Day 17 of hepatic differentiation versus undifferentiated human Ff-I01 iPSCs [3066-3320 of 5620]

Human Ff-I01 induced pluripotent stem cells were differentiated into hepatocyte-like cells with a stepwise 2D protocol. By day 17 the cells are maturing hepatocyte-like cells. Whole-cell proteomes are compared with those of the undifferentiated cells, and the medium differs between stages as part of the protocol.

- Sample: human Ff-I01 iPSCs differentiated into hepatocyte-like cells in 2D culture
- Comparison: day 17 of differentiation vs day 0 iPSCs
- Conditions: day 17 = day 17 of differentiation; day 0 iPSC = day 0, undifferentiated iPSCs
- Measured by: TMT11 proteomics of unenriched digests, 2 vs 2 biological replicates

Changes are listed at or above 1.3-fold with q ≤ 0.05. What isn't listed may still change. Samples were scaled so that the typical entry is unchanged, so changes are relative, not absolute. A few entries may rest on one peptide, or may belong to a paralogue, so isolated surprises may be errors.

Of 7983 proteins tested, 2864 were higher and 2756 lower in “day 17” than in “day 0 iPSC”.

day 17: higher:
- ODC1 | 3.7-fold, 2/2 agree, q=0.007
- JAK1 | 3.7-fold, 2/2 agree, q=0.001
- SPIRE1 | 3.7-fold, 2/2 agree, q=0.03
- LGR4 | 3.7-fold, 2/2 agree, q=0.001
- ANKRD46 | 3.7-fold, 2/2 agree, q=0.001
- APPL2 | 3.7-fold, 2/2 agree, q=0.0009
- MOSPD1 | 3.7-fold, 2/2 agree, q=0.01
- POTEI | 3.7-fold, 2/2 agree, q=0.002
- TRAK2 | 3.7-fold, 2/2 agree, q=0.01
- CRYZ | 3.7-fold, 2/2 agree, q=0.0002
- DIABLO | 3.7-fold, 2/2 agree, q=0.0003
- CLGN | 3.7-fold, 2/2 agree, q=0.003
- APMAP | 3.7-fold, 2/2 agree, q=0.0003
- MIX23 | 3.7-fold, 2/2 agree, q=0.0002
- ARHGAP23 | 3.7-fold, 2/2 agree, q=0.01
- LPIN1 | 3.7-fold, 2/2 agree, q=0.004
- NFU1 | 3.7-fold, 2/2 agree, q=0.0003
- RAI1 | 3.7-fold, 2/2 agree, q=0.002
- AMFR | 3.7-fold, 2/2 agree, q=0.002
- CHPF2 | 3.7-fold, 2/2 agree, q=0.002
- CLPP | 3.6-fold, 2/2 agree, q=0.0003
- MCAT | 3.6-fold, 2/2 agree, q=0.0009
- SLC25A11 | 3.6-fold, 2/2 agree, q=0.0003
- CCDC8 | 3.6-fold, 2/2 agree, q=0.005
- KRAS | 3.6-fold, 2/2 agree, q=0.0002
- COL2A1 | 3.6-fold, 2/2 agree, q=0.009
- BCAT2 | 3.6-fold, 2/2 agree, q=0.0008
- PCDH10 | 3.6-fold, 2/2 agree, q=0.009
- HSPA13 | 3.6-fold, 2/2 agree, q=0.0003
- TRIP11 | 3.6-fold, 2/2 agree, q=0.0002
- LRCH4 | 3.6-fold, 2/2 agree, q=0.002
- GLMP | 3.6-fold, 2/2 agree, q=0.003
- MYO18A | 3.6-fold, 2/2 agree, q=0.0003
- TOMM5 | 3.6-fold, 2/2 agree, q=0.0006
- LRRC8A | 3.6-fold, 2/2 agree, q=0.0004
- CDK5RAP3 | 3.6-fold, 2/2 agree, q=0.0003
- LAMA1 | 3.6-fold, 2/2 agree, q=0.0003
- NOSTRIN | 3.6-fold, 2/2 agree, q=0.01
- ATRN | 3.6-fold, 2/2 agree, q=0.0005
- CPN2 | 3.6-fold, 2/2 agree, q=0.009
- NDUFB1 | 3.6-fold, 2/2 agree, q=0.0006
- SMOX | 3.6-fold, 2/2 agree, q=0.01
- FKBP10 | 3.6-fold, 2/2 agree, q=0.0003
- DNMBP | 3.6-fold, 2/2 agree, q=0.001
- BCL2L1 | 3.6-fold, 2/2 agree, q=0.0007
- OGFOD3 | 3.6-fold, 2/2 agree, q=0.002
- TIMM9 | 3.6-fold, 2/2 agree, q=0.0003
- FAM177A1 | 3.6-fold, 2/2 agree, q=0.0004
- TRIM23 | 3.6-fold, 2/2 agree, q=0.0007
- MACO1 | 3.6-fold, 2/2 agree, q=0.01
- DNAJC16 | 3.6-fold, 2/2 agree, q=0.0009
- PLBD2 | 3.6-fold, 2/2 agree, q=0.0004
- SARAF | 3.6-fold, 2/2 agree, q=0.002
- C1orf43 | 3.6-fold, 2/2 agree, q=0.008
- SULT1A3 | 3.5-fold, 2/2 agree, q=0.0007
- CTNND1 | 3.5-fold, 2/2 agree, q=0.0003
- MOSPD2 | 3.5-fold, 2/2 agree, q=0.001
- SNX14 | 3.5-fold, 2/2 agree, q=0.004
- GRTP1 | 3.5-fold, 2/2 agree, q=0.01
- GOLGA1 | 3.5-fold, 2/2 agree, q=0.0006
- MYO6 | 3.5-fold, 2/2 agree, q=0.0002
- PTPRJ | 3.5-fold, 2/2 agree, q=0.001
- ZHX3 | 3.5-fold, 2/2 agree, q=0.02
- EMD | 3.5-fold, 2/2 agree, q=0.0004
- STARD3 | 3.5-fold, 2/2 agree, q=0.002
- CD59 | 3.5-fold, 2/2 agree, q=0.0004
- SLC25A4 | 3.5-fold, 2/2 agree, q=0.0003
- S1PR3 | 3.5-fold, 2/2 agree, q=0.02
- ORMDL3 | 3.5-fold, 2/2 agree, q=0.02
- VTI1B | 3.5-fold, 2/2 agree, q=0.0005
- C16orf58 | 3.5-fold, 2/2 agree, q=0.004
- TMEM94 | 3.5-fold, 2/2 agree, q=0.003
- RMDN1 | 3.5-fold, 2/2 agree, q=0.0003
- GAA | 3.5-fold, 2/2 agree, q=0.002
- GCDH | 3.5-fold, 2/2 agree, q=0.0004
- FLOT2 | 3.5-fold, 2/2 agree, q=0.0002
- KDF1 | 3.5-fold, 2/2 agree, q=0.02
- SELENOM | 3.5-fold, 2/2 agree, q=0.003
- GPD2 | 3.5-fold, 2/2 agree, q=0.0003
- LIMA1 | 3.5-fold, 2/2 agree, q=0.0003
- SNX30 | 3.5-fold, 2/2 agree, q=0.0009
- RFFL | 3.5-fold, 2/2 agree, q=0.004
- RDH13 | 3.5-fold, 2/2 agree, q=0.0009
- FAM136A | 3.5-fold, 2/2 agree, q=0.0004
- SGPL1 | 3.5-fold, 2/2 agree, q=0.0005
- HMGN4 | 3.5-fold, 2/2 agree, q=0.02
- COX6C | 3.5-fold, 2/2 agree, q=0.001
- ARFGEF2 | 3.5-fold, 2/2 agree, q=0.0006
- RAB43 | 3.5-fold, 2/2 agree, q=0.0009
- POLDIP2 | 3.5-fold, 2/2 agree, q=0.0003
- NOTCH2 | 3.5-fold, 2/2 agree, q=0.02
- VAMP7 | 3.5-fold, 2/2 agree, q=0.0008
- UBTD2 | 3.5-fold, 2/2 agree, q=0.0009
- OXLD1 | 3.5-fold, 2/2 agree, q=0.002
- SRC | 3.5-fold, 2/2 agree, q=0.0003
- C6orf203 | 3.5-fold, 2/2 agree, q=0.001
- RIPK4 | 3.5-fold, 2/2 agree, q=0.01
- STX17 | 3.5-fold, 2/2 agree, q=0.0009
- LMAN2L | 3.5-fold, 2/2 agree, q=0.0008
- COG1 | 3.5-fold, 2/2 agree, q=0.0004
- CRYL1 | 3.5-fold, 2/2 agree, q=0.004
- MARS2 | 3.5-fold, 2/2 agree, q=0.001
- ARF4 | 3.5-fold, 2/2 agree, q=0.0007
- GMPR | 3.5-fold, 2/2 agree, q=0.01
- ALDH18A1 | 3.5-fold, 2/2 agree, q=0.0002
- ITGAV | 3.4-fold, 2/2 agree, q=0.0003
- VMA22 | 3.4-fold, 2/2 agree, q=0.002
- PORCN | 3.4-fold, 2/2 agree, q=0.01
- RHBDD1 | 3.4-fold, 2/2 agree, q=0.005
- TNFRSF10B | 3.4-fold, 2/2 agree, q=0.001
- CS | 3.4-fold, 2/2 agree, q=0.0002
- ROMO1 | 3.4-fold, 2/2 agree, q=0.0009
- RUFY2 | 3.4-fold, 2/2 agree, q=0.001
- JCAD | 3.4-fold, 2/2 agree, q=0.001
- MACROH2A1 | 3.4-fold, 2/2 agree, q=0.0003
- CLDN3 | 3.4-fold, 2/2 agree, q=0.01
- MRPS12 | 3.4-fold, 2/2 agree, q=0.003
- PRRC1 | 3.4-fold, 2/2 agree, q=0.0005
- DPY19L1 | 3.4-fold, 2/2 agree, q=0.002
- NIPSNAP1 | 3.4-fold, 2/2 agree, q=0.0003
- RAB1B | 3.4-fold, 2/2 agree, q=0.0003
- TIMM44 | 3.4-fold, 2/2 agree, q=0.0002
- GNPTG | 3.4-fold, 2/2 agree, q=0.003
- POMC | 3.4-fold, 2/2 agree, q=0.01
- FKRP | 3.4-fold, 2/2 agree, q=0.003
- MRPL48 | 3.4-fold, 2/2 agree, q=0.0005
- ENPP2 | 3.4-fold, 2/2 agree, q=0.02

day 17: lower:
- POLR3C | 2.8-fold, 2/2 agree, q=0.002
- CHD1 | 2.8-fold, 2/2 agree, q=0.001
- AIMP2 | 2.8-fold, 2/2 agree, q=0.0009
- CENPU | 2.8-fold, 2/2 agree, q=0.05
- INPPL1 | 2.8-fold, 2/2 agree, q=0.002
- TSC22D1 | 2.8-fold, 2/2 agree, q=0.008
- ACAT2 | 2.8-fold, 2/2 agree, q=0.001
- OGT | 2.8-fold, 2/2 agree, q=0.0006
- MTA1 | 2.8-fold, 2/2 agree, q=0.0007
- PIPOX | 2.8-fold, 2/2 agree, q=0.003
- MED20 | 2.8-fold, 2/2 agree, q=0.002
- NQO2 | 2.8-fold, 2/2 agree, q=0.005
- UBAP2L | 2.8-fold, 2/2 agree, q=0.0008
- FCF1 | 2.8-fold, 2/2 agree, q=0.002
- RB1CC1 | 2.8-fold, 2/2 agree, q=0.003
- LHPP | 2.8-fold, 2/2 agree, q=0.003
- ZNF131 | 2.8-fold, 2/2 agree, q=0.03
- MZT2B | 2.8-fold, 2/2 agree, q=0.01
- SMARCA5 | 2.8-fold, 2/2 agree, q=0.0005
- G3BP1 | 2.8-fold, 2/2 agree, q=0.0007
- NSD1 | 2.8-fold, 2/2 agree, q=0.003
- ZBTB9 | 2.8-fold, 2/2 agree, q=0.01
- WDR44 | 2.8-fold, 2/2 agree, q=0.002
- SCAF8 | 2.8-fold, 2/2 agree, q=0.0007
- RPS18 | 2.8-fold, 2/2 agree, q=0.001
- YWHAH | 2.8-fold, 2/2 agree, q=0.0005
- PIBF1 | 2.8-fold, 2/2 agree, q=0.006
- BABAM1 | 2.8-fold, 2/2 agree, q=0.002
- OSBPL3 | 2.8-fold, 2/2 agree, q=0.01
- METAP2 | 2.8-fold, 2/2 agree, q=0.0009
- SAP30BP | 2.8-fold, 2/2 agree, q=0.0008
- KLHL26 | 2.8-fold, 2/2 agree, q=0.02
- BYSL | 2.8-fold, 2/2 agree, q=0.001
- DNAJA1 | 2.8-fold, 2/2 agree, q=0.0006
- GTF3C6 | 2.8-fold, 2/2 agree, q=0.003
- SETDB1 | 2.8-fold, 2/2 agree, q=0.001
- BOLA2 | 2.8-fold, 2/2 agree, q=0.0006
- TIPRL | 2.8-fold, 2/2 agree, q=0.001
- THAP11 | 2.8-fold, 2/2 agree, q=0.003
- GTF3C4 | 2.8-fold, 2/2 agree, q=0.0007
- FAM98B | 2.8-fold, 2/2 agree, q=0.0007
- SNRPD1 | 2.8-fold, 2/2 agree, q=0.001
- RPS20 | 2.8-fold, 2/2 agree, q=0.0006
- YKT6 | 2.8-fold, 2/2 agree, q=0.0009
- BRD7 | 2.8-fold, 2/2 agree, q=0.002
- PRDX2 | 2.8-fold, 2/2 agree, q=0.0009
- ANKRD17 | 2.8-fold, 2/2 agree, q=0.0009
- BAX | 2.8-fold, 2/2 agree, q=0.0007
- RABL6 | 2.8-fold, 2/2 agree, q=0.001
- SCLY | 2.8-fold, 2/2 agree, q=0.01
- VARS | 2.8-fold, 2/2 agree, q=0.0005
- TBL3 | 2.8-fold, 2/2 agree, q=0.0007
- MYD88 | 2.8-fold, 2/2 agree, q=0.004
- VPS37B | 2.8-fold, 2/2 agree, q=0.01
- ABCF2 | 2.7-fold, 2/2 agree, q=0.001
- SHPK | 2.7-fold, 2/2 agree, q=0.002
- FN3KRP | 2.7-fold, 2/2 agree, q=0.004
- LRRC47 | 2.7-fold, 2/2 agree, q=0.0008
- TSEN54 | 2.7-fold, 2/2 agree, q=0.02
- YY1AP1 | 2.7-fold, 2/2 agree, q=0.006
- FAAP100 | 2.7-fold, 2/2 agree, q=0.02
- PELO | 2.7-fold, 2/2 agree, q=0.0008
- PARP2 | 2.7-fold, 2/2 agree, q=0.007
- HSPA1A | 2.7-fold, 2/2 agree, q=0.0005
- ARHGEF10 | 2.7-fold, 2/2 agree, q=0.003
- NFKBIB | 2.7-fold, 2/2 agree, q=0.02
- CORO1A | 2.7-fold, 2/2 agree, q=0.02
- PNMA8A | 2.7-fold, 2/2 agree, q=0.02
- SHMT1 | 2.7-fold, 2/2 agree, q=0.006
- ACACA | 2.7-fold, 2/2 agree, q=0.0007
- ARID4B | 2.7-fold, 2/2 agree, q=0.006
- PGK1 | 2.7-fold, 2/2 agree, q=0.001
- PDXP | 2.7-fold, 2/2 agree, q=0.003
- SS18 | 2.7-fold, 2/2 agree, q=0.001
- KCTD12 | 2.7-fold, 2/2 agree, q=0.01
- PRC1 | 2.7-fold, 2/2 agree, q=0.003
- MAPKAPK2 | 2.7-fold, 2/2 agree, q=0.001
- RNASEH1 | 2.7-fold, 2/2 agree, q=0.04
- SRGAP2 | 2.7-fold, 2/2 agree, q=0.004
- CHD1L | 2.7-fold, 2/2 agree, q=0.001
- PSMD2 | 2.7-fold, 2/2 agree, q=0.0006
- CLP1 | 2.7-fold, 2/2 agree, q=0.004
- AACS | 2.7-fold, 2/2 agree, q=0.001
- GPRIN1 | 2.7-fold, 2/2 agree, q=0.03
- POLL | 2.7-fold, 2/2 agree, q=0.02
- PGD | 2.7-fold, 2/2 agree, q=0.003
- ADAL | 2.7-fold, 2/2 agree, q=0.03
- CUL2 | 2.7-fold, 2/2 agree, q=0.0009
- PPA1 | 2.7-fold, 2/2 agree, q=0.0008
- USP10 | 2.7-fold, 2/2 agree, q=0.002
- CLASP2 | 2.7-fold, 2/2 agree, q=0.001
- RESF1 | 2.7-fold, 2/2 agree, q=0.01
- CTDSPL2 | 2.7-fold, 2/2 agree, q=0.001
- SMAD2 | 2.7-fold, 2/2 agree, q=0.004
- BLM | 2.7-fold, 2/2 agree, q=0.009
- CARMIL1 | 2.7-fold, 2/2 agree, q=0.002
- HECW2 | 2.7-fold, 2/2 agree, q=0.03
- ZNF219 | 2.7-fold, 2/2 agree, q=0.01
- LGALS1 | 2.7-fold, 2/2 agree, q=0.009
- POGK | 2.7-fold, 2/2 agree, q=0.02
- DYNC1LI2 | 2.7-fold, 2/2 agree, q=0.002
- UNC13B | 2.7-fold, 2/2 agree, q=0.01
- ACTL6A | 2.7-fold, 2/2 agree, q=0.0007
- DNAAF10 | 2.7-fold, 2/2 agree, q=0.002
- SUZ12 | 2.7-fold, 2/2 agree, q=0.002
- PPP1R11 | 2.7-fold, 2/2 agree, q=0.02
- EDC3 | 2.7-fold, 2/2 agree, q=0.001
- ITPRIPL2 | 2.7-fold, 2/2 agree, q=0.04
- ELP3 | 2.7-fold, 2/2 agree, q=0.002
- ILKAP | 2.7-fold, 2/2 agree, q=0.004
- PHPT1 | 2.7-fold, 2/2 agree, q=0.003
- CHD8 | 2.7-fold, 2/2 agree, q=0.004
- NSUN6 | 2.7-fold, 2/2 agree, q=0.02
- DDX42 | 2.7-fold, 2/2 agree, q=0.0006
- CEP83 | 2.6-fold, 2/2 agree, q=0.05
- MIER1 | 2.6-fold, 2/2 agree, q=0.003
- EIF4B | 2.6-fold, 2/2 agree, q=0.0006
- PANK3 | 2.6-fold, 2/2 agree, q=0.02
- DHRS11 | 2.6-fold, 2/2 agree, q=0.003
- CBFB | 2.6-fold, 2/2 agree, q=0.02
- ZNF609 | 2.6-fold, 2/2 agree, q=0.003
- CLASRP | 2.6-fold, 2/2 agree, q=0.02
- POLR1B | 2.6-fold, 2/2 agree, q=0.001
- GDI1 | 2.6-fold, 2/2 agree, q=0.003
- UBR2 | 2.6-fold, 2/2 agree, q=0.004
- ZNF451 | 2.6-fold, 2/2 agree, q=0.003
- PDCD4 | 2.6-fold, 2/2 agree, q=0.004
- ATG4C | 2.6-fold, 2/2 agree, q=0.02